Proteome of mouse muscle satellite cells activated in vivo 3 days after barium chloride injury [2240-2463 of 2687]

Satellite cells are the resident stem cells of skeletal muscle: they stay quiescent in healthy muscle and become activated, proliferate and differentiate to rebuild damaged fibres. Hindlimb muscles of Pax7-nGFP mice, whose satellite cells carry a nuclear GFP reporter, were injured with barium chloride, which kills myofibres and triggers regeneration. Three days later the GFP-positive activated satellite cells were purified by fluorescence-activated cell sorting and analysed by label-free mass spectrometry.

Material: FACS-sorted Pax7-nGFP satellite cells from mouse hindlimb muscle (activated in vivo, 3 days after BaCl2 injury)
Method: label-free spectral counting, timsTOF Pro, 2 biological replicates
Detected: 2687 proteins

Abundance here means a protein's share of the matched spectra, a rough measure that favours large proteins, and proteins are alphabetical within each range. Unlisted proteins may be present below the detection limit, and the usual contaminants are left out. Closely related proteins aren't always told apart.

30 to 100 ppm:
Abcb1b [P06795]
Abcc1 [O35379]
Acox1 [Q9R0H0]
Acsl5 [Q8JZR0]
Adprs [Q8CG72]
Ahsa2 [Q8N9S3]
Akt1/Akt2/Akt3 [P31750]
Aldh9a1 [Q9JLJ2]
Ankle2 [Q6P1H6]
Antxr2 [Q6DFX2]
Aoc3/Aoc2 [O70423]
Apmap [Q9D7N9]
Armc1 [Q9D7A8]
Arpp19 [P56212]
Asl [Q91YI0]
Atox1 [O08997]
Atp6v1d [P57746]
Bag5 [Q8CI32]
Bcl7c [O08664]
Blvra [Q9CY64]
Brd4 [Q9ESU6]
Bud23 [Q9CY21]
Ccdc25 [Q78PG9]
Cdh13 [Q9WTR5]
Cdipt [Q8VDP6]
Cdk9 [Q99J95]
Cdkn2aip [Q8BI72]
Ces1c [P23953]
Chaf1b [Q9D0N7]
Champ1 [Q8K327]
Chchd1 [Q9CQA6]
Chd1 [P40201]
Cisd1 [Q91WS0]
Cisd2 [Q9CQB5]
Cit [P49025]
Cks1b [P61025]
Cks2 [P56390]
Clip1 [Q922J3]
Clptm1l [Q8BXA5]
Cmss1 [Q9CZT6]
Cnot10 [Q8BH15]
Coa3 [Q9D2R6]
Cops8 [Q8VBV7]
Coq3 [Q8BMS4]
Coro1a [O89053]
Cox6c [Q9CPQ1]
Cwc22 [Q8C5N3]
Cyp20a1 [Q8BKE6]
Dhodh [O35435]
Dhrs4 [Q99LB2]
Diablo [Q9JIQ3]
Dido1 [Q8C9B9]
Dpm1 [O70152]
Efemp1 [Q8BPB5]
Ehmt1 [Q5DW34]
Elp4 [Q9ER73]
Emc4 [Q9CZX9]
Eml4 [Q3UMY5]
Epdr1 [Q99M71]
Ergic1 [Q9DC16]
Eri1 [Q7TMF2]
Exoc4 [O35382]
Fabp4 [P04117]
Fam114a2 [Q8VE88]
Fam3c [Q91VU0]
Fnbp4 [Q6ZQ03]
Fth1 [P09528]
Gadd45gip1 [Q9CR59]
Galnt2 [Q6PB93]
Get4 [Q9D1H7]
Glo1 [Q9CPU0]
Gmppb [Q8BTZ7]
Gnaq [P21279]
Golga2 [Q921M4]
Gpd1l [Q3ULJ0]
Gpx4 [O70325]
Grcc10 [O35127]
Gsk3a [Q2NL51]
Gtf2a1 [Q99PM3]
Gtf3c4 [Q8BMQ2]
Gtf3c5 [Q8R2T8]
Hbs1l [Q69ZS7]
Herc4 [Q6PAV2]
Hexa [P29416]
Hmox2 [O70252]
Hook3 [Q8BUK6]
Hpf1 [Q8CFE2]
Hspa12a [Q8K0U4]
Ifitm3 [Q9CQW9]
Il1rap [Q61730]
Ilkap [Q8R0F6]
Ints1 [Q6P4S8]
Jagn1 [Q5XKN4]
Jsrp1 [Q3MI48]
Kat7 [Q5SVQ0]
Kntc1 [Q8C3Y4]
Kpna1 [Q60960]
Lamtor1 [Q9CQ22]
Lemd3 [Q9WU40]
Lias [Q99M04]
Lnpk [Q7TQ95]
Lrpap1 [P55302]
Mad1l1 [Q9WTX8]
Marchf5 [Q3KNM2]
Marcksl1 [P28667]
Mavs [Q8VCF0]
Max [P28574]
Mcrip1 [Q3UGS4]
Mcts1 [Q9DB27]
Mettl16 [Q9CQG2]
Mia3 [Q8BI84]
Mindy3 [Q9CV28]
Mlst8 [Q9DCJ1]
Morc3 [F7BJB9]
Mprip [P97434]
Mpst [Q99J99]
Mpz [P27573]
Mrpl14 [Q9D1I6]
Mrpl24 [Q9CQ06]
Mrpl55 [Q9CZ83]
Mrps17 [Q9CQE3]
Mrrf [Q9D6S7]
Mtmr2 [Q9Z2D1]
Mug1/Mug2 [P28665]
Myo5a [Q99104]
Naa20 [P61600]
Naa40 [Q8VE10]
Ncald [Q91X97]
Ncapd3 [Q6ZQK0]
Nceh1 [Q8BLF1]
Ndufb7 [Q9CR61]
Nelfa [Q8BG30]
Nelfb [Q8C4Y3]
Nelfcd [Q922L6]
Ngdn [Q9DB96]
Nipbl [Q6KCD5]
Nmral1 [Q8K2T1]
Nol9 [Q3TZX8]
Npepl1 [Q6NSR8]
Nptn [P97300]
Nsa2 [Q9CR47]
Nt5c [Q9JM14]
Orc1 [Q9Z1N2]
Orc5 [Q9WUV0]
Osgep [Q8BWU5]
Pald1 [P70261]
Pam16 [Q9CQV1]
Pcyox1l [Q8C7K6]
Pdcd2 [P46718]
Pde6d [O55057]
Pelo [Q80X73]
Pfdn6 [Q03958]
Phip [Q8VDD9]
Pin4 [Q9CWW6]
Plin2 [P43883]
Plpbp [Q9Z2Y8]
Pogz [Q8BZH4]
Ppm1a [P49443]
Prpf39 [Q8K2Z2]
Prpsap2 [Q8R574]
Prrc2a [Q7TSC1]
Psph [Q99LS3]
Pycr3 [Q9DCC4]
Qtrt1 [Q9JMA2]
Rab8a [P55258]
Ranbp9 [P69566]
Rasa3 [Q60790]
Rbm34 [Q8C5L7]
Rbx1 [P62878]
Rcor1 [Q8CFE3]
Rfc2 [Q9WUK4]
Ric8a/Ric8b [Q3TIR3]
Rnf20 [Q5DTM8]
Rragc [Q99K70]
Rrp8 [Q9DB85]
Rtkn [Q8C6B2]
Rtn2 [O70622]
Runx2 [Q08775]
Safb2 [Q80YR5]
Sec11a [Q9R0P6]
Senp3 [Q9EP97]
Serpina1d [Q00897]
Serpina1e [Q00898]
Slc25a13 [Q9QXX4]
Slc2a1 [P17809]
Slc38a2 [Q8CFE6]
Smarcad1 [Q04692]
Sms [P97355]
Snap23 [O09044]
Spats2 [Q8K1N4]
Sqstm1 [Q64337]
Srbd1 [Q497V5]
Src [P05480]
Sting1 [Q3TBT3]
Stxbp3 [Q60770]
Surf2 [P09926]
Surf6 [P70279]
Taco1 [Q8K0Z7]
Tax1bp3 [Q9DBG9]
Tfam [P40630]
Thoc6 [Q5U4D9]
Tia1 [P52912]
Tigar [Q8BZA9]
Timm22 [Q9CQ85]
Tiprl [Q8BH58]
Tmtc3 [Q8BRH0]
Tmx3 [Q8BXZ1]
Tnnc2 [P20801]
Top3b [Q9Z321]
Trim25 [Q61510]
Trmt10c [Q3UFY8]
Tsg101 [Q61187]
Ubl4a [P21126]
Unc119b [Q8C4B4]
Upf2 [A2AT37]
Utp25 [Q8BTT6]
Vps28 [Q9D1C8]
Vps36 [Q91XD6]
Vta1 [Q9CR26]
Wdr48 [Q8BH57]
Wdr70 [Q3TWF6]
Znf207 [Q9JMD0]
Znf330 [Q922H9]
Zranb2 [Q9R020]